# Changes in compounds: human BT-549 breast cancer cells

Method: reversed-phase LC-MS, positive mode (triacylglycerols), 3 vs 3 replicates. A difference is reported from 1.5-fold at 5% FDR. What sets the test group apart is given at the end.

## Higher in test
TG 52:9; 810×, 3/3 agree, q=5e-13
TG 56:11; 450×, 3/3 agree, q=4e-12
TG 54:9; 440×, 3/3 agree, q=3e-12
TG 56:12; 210×, 3/3 agree, q=3e-12
TG 50:6; 160×, 3/3 agree, q=2e-12
TG 54:10; 140×, 3/3 agree, q=4e-12
TG 52:7; 100×, 3/3 agree, q=4e-12
TG 52:8; 91×, 3/3 agree, q=4e-11
TG 58:12; 91×, 3/3 agree, q=4e-12
TG 56:10; 73×, 3/3 agree, q=3e-12
TG 60:14; 40×, 3/3 agree, q=7e-11
TG 52:6; 40×, 3/3 agree, q=3e-10
TG 54:8; 32×, 3/3 agree, q=2e-11
TG 62:15; 31×, 3/3 agree, q=7e-10
TG 58:11; 31×, 3/3 agree, q=4e-11
TG 58:13; 29×, 3/3 agree, q=7e-10
TG 56:9; 28×, 3/3 agree, q=3e-11
TG 60:15; 26×, 3/3 agree, q=1e-09
TG 54:7; 18×, 3/3 agree, q=8e-11
TG 50:5; 14×, 3/3 agree, q=1e-09
TG 58:10; 12×, 3/3 agree, q=1e-10
TG 50:4; 10×, 3/3 agree, q=1e-09
TG 52:5; 10×, 3/3 agree, q=2e-09
TG 54:11; 9.7×, 3/3 agree, q=4e-08
TG 54:12; 9.2×, 3/3 agree, q=3e-07
TG 60:13; 8.6×, 3/3 agree, q=2e-09
TG 62:14; 8.2×, 3/3 agree, q=3e-09
TG 54:6; 7.5×, 3/3 agree, q=3e-09
TG 60:12; 7.1×, 3/3 agree, q=2e-09
TG 52:4; 5.1×, 3/3 agree, q=4e-08
TG 58:9; 5×, 3/3 agree, q=1e-08
TG 54:5; 4.5×, 3/3 agree, q=4e-08
TG 56:8; 4.1×, 3/3 agree, q=3e-08
TG 50:7; 3.7×, 3/3 agree, q=0.006
TG 64:15; 2.5×, 3/3 agree, q=4e-05
TG 52:9;O; 2×, 3/3 agree, q=0.007
TG 54:4; 2×, 3/3 agree, q=0.0008
TG 56:7; 1.9×, 3/3 agree, q=0.0002
TG 60:5; 1.8×, 3/3 agree, q=0.0003
TG 60:11; 1.8×, 3/3 agree, q=0.0002
TG 60:9; 1.8×, 3/3 agree, q=6e-05
TG 60:10; 1.6×, 3/3 agree, q=0.01
TG 62:5; 1.6×, 3/3 agree, q=0.001
TG 56:5; 1.6×, 3/3 agree, q=0.002

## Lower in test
TG 58:2; 2.9×, 3/3 agree, q=0.0001
TG 58:1; 2.2×, 3/3 agree, q=0.0002
TG 60:2; 2.1×, 3/3 agree, q=0.0003
TG 62:3; 2×, 3/3 agree, q=0.0003
TG 60:3; 1.9×, 3/3 agree, q=0.0003
TG 60:1; 1.9×, 3/3 agree, q=8e-05
TG 52:7;O4; 1.9×, 3/3 agree, q=0.01
TG 56:1; 1.8×, 3/3 agree, q=0.0001
TG 44:0; 1.8×, 3/3 agree, q=0.0002
TG 56:0; 1.8×, 3/3 agree, q=0.0007
TG 62:2; 1.7×, 3/3 agree, q=0.0004
TG 52:0; 1.7×, 3/3 agree, q=0.001
TG 46:0; 1.7×, 3/3 agree, q=0.0001
TG 54:0; 1.7×, 3/3 agree, q=0.0004
TG 48:1; 1.7×, 3/3 agree, q=0.0004
TG 52:1; 1.7×, 3/3 agree, q=0.0004
TG 58:3; 1.6×, 3/3 agree, q=0.002
TG 58:0; 1.6×, 3/3 agree, q=0.003
TG 50:3; 1.6×, 3/3 agree, q=0.002
TG 52:2; 1.6×, 3/3 agree, q=0.003
TG 50:2; 1.6×, 3/3 agree, q=0.002
TG 56:2; 1.5×, 3/3 agree, q=0.002

The two groups: eleostearic acid (25 µM, 8 h) vs vehicle, both with non-targeting siRNA. BT-549 breast cancer cells with a non-targeting siRNA were treated for 8 hours with 25 µM alpha-eleostearic acid or methanol vehicle. This conjugated 18:3 fatty acid from tung and bitter gourd seed oils induces ferroptosis, and its storage in triacylglycerols is proposed to be part of that process. Triacylglycerols were measured by reversed-phase LC-MS.

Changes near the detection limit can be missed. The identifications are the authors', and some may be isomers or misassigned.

The largest rises are in highly unsaturated TAGs whose sums fit several 18:3 chains, such as TG 54:9, TG 52:9 and TG 56:11. These species are barely detected in vehicle cells, which explains the very large folds. Saturated and low-unsaturation TAGs such as TG 58:2, TG 52:1 and TG 54:0 fall modestly.